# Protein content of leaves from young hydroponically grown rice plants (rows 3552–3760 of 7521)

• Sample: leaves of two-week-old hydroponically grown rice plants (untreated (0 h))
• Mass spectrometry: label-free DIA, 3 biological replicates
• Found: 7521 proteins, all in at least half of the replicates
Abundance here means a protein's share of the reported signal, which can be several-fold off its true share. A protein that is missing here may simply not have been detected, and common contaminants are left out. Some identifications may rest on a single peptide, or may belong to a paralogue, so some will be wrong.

gene	protein_name	amount (ppm)
OSJNBb0097F01.5	F-box domain-containing protein	35
P0264G11.1-2	Peroxidase	35
Os09g0494300	Os09g0494300 protein	35
BGLU26	Beta-glucosidase 26	35
P0450E05.3-1	Os09g0512900 protein	35
Os02g0528200	1,4-alpha-glucan branching enzyme	35
Os04g0674700	4-coumarate--CoA ligase	35
OSJNBb0006L01.10	OSJNBb0006L01.10 protein	35
OsJ_00365	Uncharacterized protein	35
Os03g0760600	Os03g0760600 protein	35
Os07g0200000	Os07g0200000 protein	35
Os06g0141100	NAD(+) diphosphatase	35
Os02g0817900	Os02g0817900 protein	35
Os01g0754500	Calcium-binding protein	35
Os11g0237700	Os11g0237700 protein	35
Os04g0452000	Probable protein phosphatase 2C 41	35
Os04g0382100	Os04g0382100 protein	35
OsJ_05390	FAD/NAD(P)-binding domain-containing protein	35
ndhA	NAD(P)H-quinone oxidoreductase subunit 1, chloroplastic	35
Os06g0622900	Os06g0622900 protein	35
OsJ_03166	Farnesyl pyrophosphate synthase	35
OSJNBa0084K20.2	OSJNBa0084K20.2 protein	35
PSD2	Phosphatidylserine decarboxylase proenzyme 2	35
P0699H05.27-1	Os01g0796400 protein	35
Os06g0219600	Os06g0219600 protein	35
P0437H03.127	Mediator of RNA polymerase II transcription subunit 18	35
Os04g0355300	Fatty acyl-CoA reductase	34
Os02g0236800	Peroxidase	34
rpl23-A	Large ribosomal subunit protein uL23cz/uL23cy	34
P0460E08.31	p0460E08.31 protein	34
Os04g0183500	Os04g0183500 protein	34
P0481E12.28-1	Ankyrin-kinase	34
CPK24	Calcium-dependent protein kinase 24	34
OsJ_02339	Serine aminopeptidase S33 domain-containing protein	34
MT1A	Metallothionein-like protein 1A	34
Os03g0241900	Os03g0241900 protein	34
OJ1135_F06.5	DNA/RNA-binding protein Alba-like domain-containing protein	34
ACLA-2	ATP-citrate synthase alpha chain protein 2	34
Os03g0801600	Vacuolar protein sorting-associated protein 35	34
SSRP1-A	FACT complex subunit SSRP1-A	34
Os04g0289500	Os04g0289500 protein	34
Os09g0386200	RING-type E3 ubiquitin transferase	34
OsJ_15511	Response regulatory domain-containing protein	34
PDIL5-2	Protein disulfide isomerase-like 5-2	34
LOC_Os03g20520	Serologically defined breast cancer antigen NY-BR-84, putative, expressed	34
Os06g0106000	Putative septum site-determining protein MinD	34
OsJ_11902	Expp1 protein	34
UEL-3	Probable UDP-arabinose 4-epimerase 3	34
P0534A03.127	Os07g0549800 protein	34
OJ1519_A12.11	Kinase	34
Os03g0124900	Os03g0124900 protein	34
Os10g0159700	Os10g0159700 protein	34
Os04g0364800	Putative ripening-related protein 1	34
Os02g0608400	Mitochondrial proton/calcium exchanger protein	34
Os01g0382000	Os01g0382000 protein	34
Os05g0301700	Os05g0301700 protein	34
Os01g0232400	Os01g0232400 protein	34
Os03g0852900	Cleavage and polyadenylation specifity factor	34
SBE1	1,4-alpha-glucan-branching enzyme, chloroplastic/amyloplastic	34
ADF3	Actin-depolymerizing factor 3	34
Os06g0104300	Bplo	34
OSJNBb0049A16.4	C-myc binding protein	34
P0519E12.122	Ankyrin-kinase	34
OsJ_12449	Uncharacterized protein	34
Os02g0754700	histidine--tRNA ligase	34
SUS6	Sucrose synthase 6	34
Os02g0661000	Os02g0661000 protein	34
ISU1	Iron-sulfur cluster assembly protein 1	34
Os06g0233400	Defective in cullin neddylation protein	34
Os10g0579600	Os10g0579600 protein	34
Os01g0969000	Os01g0969000 protein	34
Os10g0474966	Long-chain-alcohol oxidase	34
OJ1111_B11.16	Dex1 protein	34
Os03g0423800	Os03g0423800 protein	34
Os04g0619500	OSJNBa0058K23.12 protein	34
MOR1	Protein MOR1	34
Os03g0448600	Mitotic checkpoint protein	34
OSJNBb0031A14.2	Expressed protein, having alternative splicing products	34
OsJ_36512	Glycosyltransferase	34
Os01g0867700	Protein YIP	34
OsJ_32103	MSP domain-containing protein	34
Os03g0232000	Os03g0232000 protein	34
Os06g0332400	Os06g0332400 protein	34
Os02g0122000	Histone deacetylase complex subunit SAP18	34
BSK1-2	Serine/threonine-protein kinase BSK1-2	34
OsJ_08514	YbaK/aminoacyl-tRNA synthetase-associated domain-containing protein	34
OsJ_10500	Protein kinase domain-containing protein	34
Os03g0413400	Hexosyltransferase	34
UGT88C3	Malvidin galactosylase UGT88C3	33
Os06g0531900	Lipase	33
OsJ_27587	Transposon protein, putative, Mutator sub-class	33
Os02g0302700	Nicotianamine aminotransferase A	33
Os05g0411200	Os05g0411200 protein	33
Os03g0117800	Protein-ribulosamine 3-kinase, chloroplastic	33
OJ1439_F07.4-1	UBX domain-containing protein	33
OSJNBa0071K18.11	DNA binding domain containing protein	33
Os04g0577000	Os04g0577000 protein	33
OsJ_11408	Pentatricopeptide repeat-containing protein	33
P0567G03.23	L-ascorbate oxidase	33
Os02g0120900	methenyltetrahydrofolate cyclohydrolase	33
OsJ_16773	Peroxisomal membrane protein PEX14	33
Os08g0192900	Nucleolin 1	33
ADF2	Actin-depolymerizing factor 2	33
OsJ_15280	Protoporphyrinogen oxidase	33
Os11g0133600	Os11g0133600 protein	33
Os04g0573300	OSJNBa0019K04.9 protein	33
OsJ_15731	BEACH domain-containing protein C2	33
OsJ_24047	Protein kinase domain-containing protein	33
Os01g0887400	Os01g0887400 protein	33
Os06g0308300	Os06g0308300 protein	33
Os04g0674400	Anamorsin homolog 1	33
OsJ_29184	Uncharacterized protein	33
OsJ_15282	Ribosome-recycling factor, chloroplastic	33
OSJNBa0042H09.8	Agenet domain-containing protein	33
Os12g0514000	Os12g0514000 protein	33
Os04g0453400	Os04g0453400 protein	33
Os08g0455800	Os08g0455800 protein	33
Os05g0117600	E3 UFM1-protein ligase 1 homolog	33
Os03g0349000	Nuclear pore protein	33
OsJ_04157	Uncharacterized protein	33
Os02g0533000	Os02g0533000 protein	33
Os01g0916800	THO complex subunit 2	33
OsJ_32824	Mitochondrial import inner membrane translocase subunit	33
OsJ_19501	60S ribosomal protein L35a	33
OsJ_02684	Protein kinase domain-containing protein	33
KSL10	Ent-sandaracopimara-8(14),15-diene synthase, chloroplastic	33
RPL5A	Large ribosomal subunit protein uL18z	33
P0551C06.44-1	ABC1-like	33
OSH45	Homeobox protein knotted-1-like 13	33
BGLU4	Beta-glucosidase 4	33
OSJNBa0032G11.17	GDSL-like lipase/acylhydrolase	33
rpoC2	DNA-directed RNA polymerase subunit beta''	33
OsJ_09107	DUF1990 domain-containing protein	33
Os11g0514400	Os11g0514400 protein	33
LIR1	Light-regulated protein, chloroplastic	33
Os10g0322200	Glycosyltransferase	33
Os06g0549300	Os06g0549300 protein	33
Os01g0206700	Os01g0206700 protein	33
G1L3/G1L6/G1L5/…	Protein G1-like3	33
Os11g0216000	Pyruvate kinase	33
Os10g0457200	Pectate lyase	33
LOC_Os03g29470	Transcription initiation factor TFIID subunit 9	33
Os10g0505500	Os10g0505500 protein	33
ILL5	IAA-amino acid hydrolase ILR1-like 5	33
Os11g0700900	Os11g0700900 protein	33
OSJNBa0010D22.28	Inositol-1-monophosphatase	33
Os06g0300600	Decoy	33
Os02g0815800	Os02g0815800 protein	33
CDKC-2	Cyclin-dependent kinase C-2	33
OsJ_19875	1,3-beta-glucan synthase	33
Os08g0273300	Os08g0273300 protein	33
Os03g0298800	U2 small nuclear ribonucleoprotein B''	33
OsJ_00897	Histone-lysine N-methyltransferase	32
Os04g0667600	Os04g0667600 protein	32
OJ1723_B06.133	Aminotransferase-like protein	32
OJ1006_H01.125	3-glucanase	32
Os05g0585900	Os05g0585900 protein	32
Os08g0120600	Fructose-bisphosphate aldolase	32
Os03g0741600	Os03g0741600 protein	32
Os06g0134800	Glycine cleavage T protein-like	32
Os02g0537900	H(+)-exporting diphosphatase	32
Os08g0328300	Os08g0328300 protein	32
Os04g0658000	glucose-6-phosphate 1-epimerase	32
B1077E10.18-1	Phosphoglycolate phosphatase	32
OsJ_09060	Cell number regulator 6	32
Os07g0189800	Os07g0189800 protein	32
Os03g0683700	Os03g0683700 protein	32
Os04g0107700	OSJNBb0085F13.15 protein	32
OsJ_24560	TPM domain-containing protein	32
LOC_Os11g39220	Acyl-coenzyme A oxidase	32
OsJ_10469	Importin N-terminal domain-containing protein	32
Os02g0744000	Os02g0744000 protein	32
Os02g0273000	Uridine kinase	32
OsJ_03216	Uncharacterized protein	32
P0460E08.27	4-coumarate--CoA ligase	32
Os03g0265900	Os03g0265900 protein	32
Os12g0541400	Os12g0541400 protein	32
Os09g0498500	Os09g0498500 protein	32
OSJNBb0036B04.22	Chromatin-remodeling factor CHD3	32
P0040H05.31	Uncharacterized protein	32
OsJ_24872	5-formyltetrahydrofolate cyclo-ligase	32
P0592C06.130	Acyl carrier protein	32
Os06g0237300	Os06g0237300 protein	32
Os06g0179000	Beta-glucuronidase	32
AGO1B	Protein argonaute 1B	32
CPK19	Calcium-dependent protein kinase 19	32
Os04g0106400	OSJNBb0004G23.11 protein	32
Os09g0489200	Os09g0489200 protein	32
OsJ_00432	Uncharacterized protein	32
Os12g0159000	Os12g0159000 protein	32
OsJ_14672	NAD(P)-binding domain-containing protein	32
Os05g0127200	Phosphoinositide phospholipase C	32
OsJ_13635	sterol 3beta-glucosyltransferase	32
PMEI8	Pectinesterase inhibitor 8	32
Os01g0795200	Os01g0795200 protein	32
Os06g0671800	Os06g0671800 protein	32
Os04g0528100	OSJNBa0038O10.25 protein	32
OsJ_05551	Glycine cleavage system H protein	32
OsJ_09304	Protein kinase domain-containing protein	32
OsJ_35568	Glutathione transferase	32
Os02g0732500	ADP-ribosylation factor	32
Os01g0273300	Os01g0273300 protein	32
Os07g0655400	Os07g0655400 protein	32
OsJ_27728	HMA domain-containing protein	32
OsJ_22498	Uncharacterized protein	32
Os10g0533200	Os10g0533200 protein	32
P0692C11.36-1	Os01g0707300 protein	32
SCAMP6	Secretory carrier-associated membrane protein 6	32
OsJ_12935	5'-3' exoribonuclease	32